Title: Glycine max GLYMA_07G115500 (Patatin)

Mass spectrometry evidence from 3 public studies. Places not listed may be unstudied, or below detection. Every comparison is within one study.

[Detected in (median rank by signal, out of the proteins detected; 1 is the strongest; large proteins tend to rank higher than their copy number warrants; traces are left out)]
leaf (Glycine max with Tetranychus urticae): rank 310 of 840 (1 study)
leaf: rank 1200 of 4000 (2 studies, 290 to 2100)

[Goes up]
first trifoliate leaves of soybean (Williams 82) seedlings grown hydroponically; low phosphate vs high phosphate: 2.6x (n=3)